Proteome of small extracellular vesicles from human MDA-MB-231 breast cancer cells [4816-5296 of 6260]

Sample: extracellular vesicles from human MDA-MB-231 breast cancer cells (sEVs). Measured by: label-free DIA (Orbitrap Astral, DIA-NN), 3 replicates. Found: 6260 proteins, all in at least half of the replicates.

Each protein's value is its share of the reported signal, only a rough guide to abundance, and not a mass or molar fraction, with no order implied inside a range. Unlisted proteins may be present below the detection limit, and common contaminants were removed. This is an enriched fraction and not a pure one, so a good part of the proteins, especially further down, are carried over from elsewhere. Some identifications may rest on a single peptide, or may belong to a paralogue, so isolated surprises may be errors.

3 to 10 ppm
* AAGAB	usual location: cytoplasm and cytosol
* AAMP	usual location: cell membrane and cytoplasm
* ABHD6	usual location: late endosome membrane and lysosome
* ABLIM1	usual location: cytoplasm and cytoskeleton
* ACADS	usual location: mitochondrion
* ADAT3
* ADGRA3	usual location: membrane
* ADPGK	usual location: secreted
* AFAP1	usual location: cytoplasm and cytoskeleton
* AFAP1L2	usual location: cytoplasm
* AGPAT3	usual location: endoplasmic reticulum and nucleus
* AKAP8	usual location: nucleus and nucleolus
* ALDH5A1	usual location: mitochondrion
* ALKBH4	usual location: cytoplasm and nucleus
* AMMECR1	usual location: nucleus
* ANKIB1
* ANKLE2	usual location: endoplasmic reticulum
* AP5S1	usual location: cytoplasm and cytosol
* APBA3	usual location: cytoplasm and perinuclear region
* APBB1	usual location: cell membrane and cytoplasm
* APOBEC3C	usual location: nucleus and cytoplasm
* ARAP3	usual location: cytoplasm and cytoskeleton
* ARHGAP45	usual location: cytoplasm and cell projection
* ARHGEF6	usual location: cell projection and lamellipodium
* ARID4B	usual location: nucleus and cytoplasm
* ARL2BP	usual location: cytoplasm and mitochondrion
* ARMCX3	usual location: mitochondrion and cytoplasm
* ARRB1	usual location: cytoplasm and nucleus
* ARSG	usual location: lysosome
* ASB1	usual location: cytoplasm
* ASMTL
* ASPN	usual location: secreted and extracellular space
* ASPSCR1	usual location: endomembrane system and endoplasmic reticulum
* ATF6B	usual location: endoplasmic reticulum and nucleus
* ATG12	usual location: cytoplasm and preautophagosomal structure membrane
* ATOX1
* ATP9B	usual location: Golgi
* ATXN2L	usual location: membrane and cytoplasm
* ATXN7L3B	usual location: cytoplasm
* AUH	usual location: mitochondrion
* B3GALT6	usual location: Golgi
* B3GNT2	usual location: Golgi
* BDH1	usual location: mitochondrion
* BDH2	usual location: cytoplasm
* BID	usual location: cytoplasm and mitochondrion
* BLOC1S4	usual location: cytoplasm
* BLTP2	usual location: cell membrane and endoplasmic reticulum
* BLTP3A	usual location: late endosome
* BNIP2	usual location: cytoplasm and perinuclear region
* BNIP3L	usual location: nucleus and endoplasmic reticulum
* BPTF	usual location: cytoplasm and nucleus
* BRCC3	usual location: nucleus and cytoplasm
* BUB1B	usual location: cytoplasm and nucleus
* C11orf24	usual location: cell membrane and Golgi
* C11orf54	usual location: nucleus and cytoplasm
* C12orf57	usual location: cytoplasm
* C1orf43	usual location: membrane and Golgi
* C9orf72	usual location: cytoplasm and nucleus
* CA13
* CA9	usual location: nucleus and nucleolus
* CASKIN2	usual location: cytoplasm
* CBX1	usual location: nucleus
* CBX5	usual location: nucleus and chromosome
* CCDC134	usual location: endoplasmic reticulum and secreted
* CCDC69	usual location: cytoplasm and cytoskeleton
* CCDC91	usual location: membrane and Golgi
* CD22	usual location: cell membrane
* CDC26	usual location: nucleus
* CDC45	usual location: nucleus and chromosome
* CDC73	usual location: nucleus
* CDH13	usual location: cell membrane and cytoplasm
* CDON	usual location: cell membrane
* CEACAM1	usual location: cell membrane and lateral cell membrane
* CENPV	usual location: chromosome and centromere
* CEP76	usual location: cytoplasm and cytoskeleton
* CEP85	usual location: cytoplasm and cytoskeleton
* CERS2	usual location: endoplasmic reticulum
* CHIC1	usual location: cell membrane and cytoplasmic vesicle
* CHMP7	usual location: cytoplasm and nucleus
* CIAO2B	usual location: nucleus and cytoplasm
* CLGN	usual location: endoplasmic reticulum
* CLK3	usual location: nucleus and cytoplasm
* CLPTM1L	usual location: endoplasmic reticulum
* CNBP	usual location: nucleus and cytoplasm
* CNIH4	usual location: membrane and endoplasmic reticulum
* CNOT3	usual location: cytoplasm and nucleus
* COL11A1	usual location: secreted and extracellular space
* COL1A2	usual location: secreted and extracellular space
* COMMD9	usual location: nucleus and cytoplasmic vesicle
* CP	usual location: secreted
* CPPED1	usual location: cytoplasm
* CRLF3	usual location: cytoplasm
* CRYAB	usual location: cytoplasm and nucleus
* CSPG5	usual location: cell membrane and synaptic cell membrane
* CST6	usual location: secreted
* CSTF2T	usual location: nucleus
* CTNNAL1	usual location: cytoplasm and cytoskeleton
* CYB5R4	usual location: endoplasmic reticulum
* CZIB
* DCP1A	usual location: cytoplasm and p-body
* DCTN5	usual location: cytoplasm and cytoskeleton
* DDB2	usual location: nucleus and chromosome
* DDI2	usual location: cytoplasm and cytosol
* DDX10	usual location: cytoplasm and nucleus
* DDX59	usual location: cytoplasm and nucleus
* DDX60L
* DEGS1	usual location: mitochondrion and endoplasmic reticulum
* DENND1A	usual location: cytoplasmic vesicle and clathrin-coated vesicle membrane
* DISP2	usual location: membrane
* DMAP1	usual location: nucleus and cytoplasm
* DNAJB9	usual location: endoplasmic reticulum
* DNAJC21	usual location: cytoplasm and nucleus
* DOCK11
* DPH1	usual location: nucleus and cytoplasm
* DPH2
* DPYSL4	usual location: cytoplasm
* DRAP1	usual location: nucleus
* DUS2	usual location: cytoplasm and endoplasmic reticulum
* DUS3L
* DVL2	usual location: cell membrane and cytoplasm
* EBI3	usual location: secreted
* EMB	usual location: cell membrane and synapse
* EMC4	usual location: endoplasmic reticulum
* EMC6	usual location: endoplasmic reticulum
* ENAH	usual location: cytoplasm and cytoskeleton
* ENTPD3	usual location: cell membrane
* ENTPD5	usual location: endoplasmic reticulum and secreted
* ENTPD6	usual location: Golgi and secreted
* EP300	usual location: cytoplasm and nucleus
* ERLEC1	usual location: endoplasmic reticulum
* ERMP1	usual location: endoplasmic reticulum
* EVI5L
* EXD2	usual location: mitochondrion and nucleus
* EXOSC1	usual location: nucleus and nucleolus
* FAM114A2
* FAM162A	usual location: mitochondrion
* FAM171B	usual location: cytoplasmic granule and membrane
* FAM20B	usual location: Golgi
* FAM3A	usual location: secreted
* FAM50A	usual location: nucleus
* FANCB	usual location: nucleus
* FAP	usual location: cell surface and cell membrane
* FASTKD3	usual location: mitochondrion
* FBXL2	usual location: membrane
* FBXW9
* FECH	usual location: mitochondrion
* FGFRL1	usual location: membrane
* FHL2	usual location: cytoplasm and nucleus
* FLRT2	usual location: cell membrane and endoplasmic reticulum
* FNBP4
* FOXRED1	usual location: mitochondrion
* FOXRED2	usual location: endoplasmic reticulum
* FPGS	usual location: mitochondrion and cytoplasm
* FSTL1	usual location: secreted
* FUT4	usual location: Golgi
* FZR1	usual location: nucleus and cytoplasm
* GABPA	usual location: nucleus
* GAMT
* GATD1	usual location: secreted and early endosome
* GCAT	usual location: mitochondrion and nucleus
* GDPD1	usual location: cytoplasm and membrane
* GGA2	usual location: Golgi and endosome membrane
* GGPS1	usual location: cytoplasm and perinuclear region
* GIGYF2
* GNG7	usual location: cell membrane
* GOLT1B	usual location: Golgi
* GRB10	usual location: cytoplasm
* GTF2H2	usual location: nucleus
* GTF3C2	usual location: nucleus
* GTF3C5	usual location: nucleus
* GTPBP10	usual location: nucleus and nucleolus
* HARS2	usual location: mitochondrion
* HAUS8	usual location: cytoplasm and cytoskeleton
* HDAC11	usual location: nucleus
* HDDC2
* HEATR6
* HELLS	usual location: nucleus
* HHIP	usual location: cell membrane and secreted
* HIBCH	usual location: mitochondrion
* HINT3	usual location: cytoplasm and nucleus
* HKDC1	usual location: cytoplasm and mitochondrion
* HNMT	usual location: cytoplasm
* HPCAL4
* HPS3	usual location: cytoplasm and cytosol
* HPSE	usual location: lysosome and secreted
* HSD17B4	usual location: peroxisome
* HSPA1L
* HTRA2	usual location: mitochondrion and endoplasmic reticulum
* HYAL2	usual location: cell membrane
* IBTK	usual location: cytoplasm and membrane
* IFRD1
* IFT81	usual location: cell projection and cilium
* IGFBP6	usual location: secreted
* IL15RA	usual location: membrane and nucleus
* IL17RD	usual location: Golgi and cell membrane
* IMP4	usual location: nucleus and nucleolus
* INPP4B
* INTS2	usual location: nucleus and cytoplasm
* IRAK2
* IRF2BPL	usual location: nucleus
* IRS1	usual location: cytoplasm and nucleus
* ISYNA1	usual location: cytoplasm
* ITSN2	usual location: cytoplasm
* KIF20B	usual location: nucleus and cytoplasm
* KLHL18
* KMT2A	usual location: nucleus
* LCLAT1	usual location: endoplasmic reticulum
* LCMT2
* LDAF1	usual location: endoplasmic reticulum and lipid droplet
* LDLRAP1	usual location: cytoplasm
* LENG8
* LIMK1	usual location: cytoplasm and nucleus
* LPCAT3	usual location: endoplasmic reticulum
* LPIN3	usual location: nucleus
* LRATD2
* LRRFIP1	usual location: nucleus and cytoplasm
* LUZP1	usual location: cytoplasm and cytoskeleton
* LYZ	usual location: secreted
* MAP1LC3A	usual location: cytoplasmic vesicle and autophagosome membrane
* MAP4K2	usual location: cytoplasm and basolateral cell membrane
* MARVELD2	usual location: cell membrane and cell junction
* MBD2	usual location: nucleus and chromosome
* MCCC1	usual location: mitochondrion
* MEGF9	usual location: membrane
* MEST	usual location: endoplasmic reticulum
* METTL1	usual location: nucleus
* METTL2B	usual location: cytoplasm
* METTL3	usual location: nucleus and cytoplasm
* MFSD2A	usual location: cell membrane and endoplasmic reticulum
* MGLL	usual location: cytoplasm and cytosol
* MIB1	usual location: cytoplasm and cytoskeleton
* MINDY1
* MOCS2	usual location: cytoplasm and cytosol
* MORF4L2	usual location: nucleus
* MPO	usual location: lysosome
* MPRIP	usual location: cytoplasm and cytoskeleton
* MRC2	usual location: membrane
* MRM2	usual location: mitochondrion
* MRM3	usual location: mitochondrion
* MRPL11	usual location: mitochondrion
* MRPL19	usual location: mitochondrion
* MRPL2	usual location: mitochondrion
* MRPL20	usual location: mitochondrion
* MRPL22	usual location: mitochondrion
* MRPL37	usual location: mitochondrion
* MRPL41	usual location: mitochondrion
* MRPL44	usual location: mitochondrion
* MRPL48	usual location: mitochondrion
* MRPL53	usual location: mitochondrion
* MTCL2	usual location: cytoplasm and cytoskeleton
* MTG2	usual location: mitochondrion
* MTHFD2	usual location: mitochondrion
* MTMR4	usual location: early endosome membrane and recycling endosome membrane
* MTPAP	usual location: cytoplasm and mitochondrion
* MTX1	usual location: membrane and mitochondrion
* MTX3	usual location: mitochondrion
* MUC5AC	usual location: secreted
* MX1	usual location: cytoplasm and endoplasmic reticulum
* MYEF2	usual location: nucleus
* MYO10	usual location: cytoplasm and cytosol
* N4BP1	usual location: cytoplasm and cytosol
* NAGPA	usual location: Golgi
* NAT14	usual location: membrane
* NAV3	usual location: nucleus
* NCAM1	usual location: cell membrane and secreted
* NCOA5	usual location: nucleus
* NDUFAF7	usual location: mitochondrion
* NFAT5	usual location: nucleus and cytoplasm
* NFYC	usual location: nucleus
* NGFR	usual location: cell membrane and cytoplasm
* NIF3L1	usual location: cytoplasm and nucleus
* NKRF	usual location: nucleus and nucleolus
* NLRP1	usual location: cytoplasm and cytosol
* NME3	usual location: mitochondrion and cytoplasm
* NOM1	usual location: nucleus and nucleolus
* NPRL3	usual location: lysosome
* NQO2	usual location: cytoplasm
* NR2C2AP	usual location: nucleus
* NR2F2	usual location: nucleus
* NT5C3A	usual location: cytoplasm and endoplasmic reticulum
* NUDCD3
* NUP210	usual location: nucleus and nuclear pore complex
* NVL	usual location: nucleus and nucleoplasm
* ODR4	usual location: membrane
* OPLAH	usual location: cytoplasm and cytosol
* ORAI3	usual location: cell membrane
* OSBP2	usual location: membrane and cytoplasmic vesicle
* OSBPL6	usual location: cytoplasm and cytosol
* OSGEPL1	usual location: mitochondrion
* OTUD6B
* OXCT1	usual location: mitochondrion
* OXSM	usual location: mitochondrion
* PARN	usual location: nucleus and cytoplasm
* PCCA	usual location: mitochondrion
* PCDH1	usual location: cell junction and cell membrane
* PCIF1	usual location: nucleus
* PCNP	usual location: nucleus
* PCNT	usual location: cytoplasm and cytoskeleton
* PCOLCE	usual location: secreted
* PDCD1LG2	usual location: secreted and endomembrane system
* PDF	usual location: mitochondrion
* PDHX	usual location: mitochondrion
* PEX6	usual location: cytoplasm and cytosol
* PGGT1B
* PHACTR4	usual location: cytoplasm and cell projection
* PHC3	usual location: nucleus
* PHLDA3	usual location: cytoplasm and membrane
* PI4KB	usual location: endomembrane system and mitochondrion
* PIGU	usual location: endoplasmic reticulum
* PIH1D1	usual location: nucleus
* PIK3CA
* PIP5K1C	usual location: cell membrane and endomembrane system
* PITHD1	usual location: cytoplasm
* PLAAT3	usual location: cell membrane and cytoplasm
* PLEKHA6
* PLEKHH3
* PLEKHN1	usual location: cell membrane and mitochondrion
* PLEKHO1	usual location: cell membrane and nucleus
* PLEKHO2
* PLLP	usual location: cell membrane and myelin membrane
* PLS1	usual location: cytoplasm and cell projection
* PMM1	usual location: cytoplasm
* POLR2H	usual location: nucleus and nucleolus
* POLR2J	usual location: nucleus
* POLR3B	usual location: nucleus and cytoplasm
* POLRMT	usual location: mitochondrion
* POMGNT2	usual location: endoplasmic reticulum
* PPIF	usual location: mitochondrion
* PPOX	usual location: mitochondrion
* PPP2R5C	usual location: nucleus and chromosome
* PRELID3B
* PREPL	usual location: cytoplasm and cytosol
* PRR5L
* PSENEN	usual location: endoplasmic reticulum and Golgi
* PSIP1	usual location: nucleus
* PTDSS1	usual location: endoplasmic reticulum
* PTPRC	usual location: cell membrane and membrane raft
* PUS3	usual location: nucleus
* PUSL1
* RAB28	usual location: cell membrane and cytoplasm
* RAB2B	usual location: cell membrane and endoplasmic reticulum
* RAPGEF1	usual location: early endosome
* RBM10	usual location: nucleus
* RBM17	usual location: nucleus
* RBM42	usual location: nucleus and cytoplasm
* RBPJ	usual location: nucleus and cytoplasm
* REEP6	usual location: endoplasmic reticulum and cytoplasmic vesicle
* RELCH	usual location: recycling endosome and Golgi
* RETREG2	usual location: endoplasmic reticulum
* RETSAT	usual location: endoplasmic reticulum
* RIC8B	usual location: cytoplasm and cell cortex
* RINT1	usual location: cytoplasm and endoplasmic reticulum
* RNASEH2B	usual location: nucleus
* RNF14	usual location: cytoplasm and nucleus
* RNF19B	usual location: cytoplasmic granule membrane and endoplasmic reticulum
* RNFT1	usual location: endoplasmic reticulum
* RNGTT	usual location: nucleus
* RPIA
* RPL39	usual location: cytoplasm
* RPRD1A	usual location: nucleus
* RRP1B	usual location: nucleus and nucleolus
* RSF1	usual location: nucleus
* RXRB	usual location: nucleus and cytoplasm
* S100A3	usual location: cytoplasm
* SAMD4B	usual location: cytoplasm and nucleus
* SARNP	usual location: nucleus
* SEC14L2	usual location: cytoplasm and nucleus
* SELENOO	usual location: mitochondrion
* SELENOT	usual location: endoplasmic reticulum
* SEMA3F	usual location: secreted
* SERPINA5	usual location: secreted and extracellular space
* SF3A2	usual location: nucleus
* SH2B1	usual location: cytoplasm and membrane
* SHARPIN	usual location: cytoplasm and cytosol
* SHBG	usual location: secreted
* SIL1	usual location: endoplasmic reticulum
* SIRT2	usual location: nucleus and cytoplasm
* SIRT3	usual location: mitochondrion
* SLC12A6	usual location: cell membrane and basolateral cell membrane
* SLC25A23	usual location: mitochondrion
* SLC30A6	usual location: Golgi
* SLC36A1	usual location: cell membrane and apical cell membrane
* SLC37A4	usual location: endoplasmic reticulum
* SLC38A10	usual location: membrane
* SLC6A8	usual location: cell membrane and apical cell membrane
* SLMAP	usual location: cell membrane and sarcolemma
* SLTM	usual location: nucleus
* SMAP
* SMAP2	usual location: cytoplasm
* SMARCA2	usual location: nucleus
* SMARCAL1	usual location: nucleus
* SMC6	usual location: nucleus and chromosome
* SMCR8	usual location: cytoplasm and nucleus
* SMPD4	usual location: endoplasmic reticulum and Golgi
* SNRPF	usual location: cytoplasm and cytosol
* SNX7	usual location: early endosome membrane
* SPIRE1	usual location: cytoplasm and cytoskeleton
* SPOUT1	usual location: cytoplasm and cytoskeleton
* SPRYD4
* SPTBN2	usual location: cytoplasm and cytoskeleton
* STARD10	usual location: cell projection and cilium
* STARD13	usual location: cytoplasm and membrane
* STIM2	usual location: endoplasmic reticulum
* STK38L	usual location: cytoplasm and cytoskeleton
* STXBP5	usual location: cytoplasm and cell membrane
* SUGP2	usual location: nucleus
* SUMF2	usual location: endoplasmic reticulum
* SUZ12	usual location: nucleus
* SYDE1
* SYTL4	usual location: membrane and cell membrane
* TACC1	usual location: cytoplasm and nucleus
* TACC2	usual location: cytoplasm and nucleus
* TANGO6	usual location: membrane
* TAP1	usual location: endoplasmic reticulum
* TAP2	usual location: endoplasmic reticulum
* TBC1D25	usual location: cytoplasm and cytoplasmic vesicle
* TBC1D5	usual location: endosome membrane and cytoplasmic vesicle
* TDP1	usual location: nucleus and cytoplasm
* TFB1M	usual location: mitochondrion
* THOC7	usual location: cytoplasm and nucleus
* TIE1	usual location: cell membrane
* TIGAR	usual location: cytoplasm and nucleus
* TIMM29	usual location: mitochondrion
* TIMM8A	usual location: mitochondrion
* TLR3	usual location: endoplasmic reticulum and endosome membrane
* TMED2	usual location: cytoplasmic vesicle membrane and cytoplasmic vesicle
* TMEM171	usual location: membrane
* TMEM231	usual location: cell projection and cilium membrane
* TMEM35B	usual location: membrane
* TMEM62	usual location: membrane
* TMEM67	usual location: cell membrane and endoplasmic reticulum
* TMUB2	usual location: membrane
* TNFAIP1	usual location: cytoplasm and nucleus
* TNFAIP8L1	usual location: cytoplasm
* TNFSF9	usual location: membrane
* TOE1	usual location: nucleus and nucleolus
* TPST1	usual location: Golgi
* TRAPPC13
* TRIP6	usual location: cytoplasm and cytoskeleton
* TRMT61A	usual location: nucleus
* TRUB1	usual location: nucleus and cytoplasm
* TSC22D1	usual location: cytoplasm and nucleus
* TSNAX	usual location: cytoplasm and perinuclear region
* TSPAN17	usual location: cell membrane
* TTC12	usual location: cytoplasm
* TTC21B	usual location: cytoplasm and cytoskeleton
* TTC7A	usual location: cytoplasm and cell membrane
* TTPAL
* TYW5
* UBE2J2	usual location: endoplasmic reticulum
* UBE2S
* UBQLN2	usual location: cytoplasm and nucleus
* UBXN7	usual location: nucleus
* UFC1
* UNC119	usual location: cytoplasm and cytoskeleton
* UNC119B	usual location: cell projection and cilium
* UPRT	usual location: cytoplasm and nucleus
* UQCC1	usual location: mitochondrion and cytoplasmic vesicle
* URB2	usual location: nucleus and nucleolus
* URI1	usual location: nucleus and cytoplasm
* USE1	usual location: endoplasmic reticulum
* USP46	usual location: cytoplasm
* USP48	usual location: cytoplasm and nucleus
* VARS2	usual location: mitochondrion
* VCAM1	usual location: cell membrane and secreted
* VPS41	usual location: endosome membrane and late endosome membrane
* WAPL	usual location: nucleus and chromosome
* WASF1	usual location: cytoplasm and cytoskeleton
* WDR33	usual location: nucleus
* WDSUB1
* WIPF1	usual location: cytoplasmic vesicle and cytoplasm
* WIPI1	usual location: Golgi and endosome
* XPA	usual location: nucleus
* YBEY	usual location: nucleus
* ZC3H11A	usual location: nucleus
* ZFTRAF1	usual location: cytoplasm and perinuclear region
* ZFYVE9	usual location: cytoplasm and early endosome membrane
* ZMYM4
* ZNF326	usual location: nucleus
* ZNRF1	usual location: endosome and lysosome
* ZWILCH	usual location: chromosome and centromere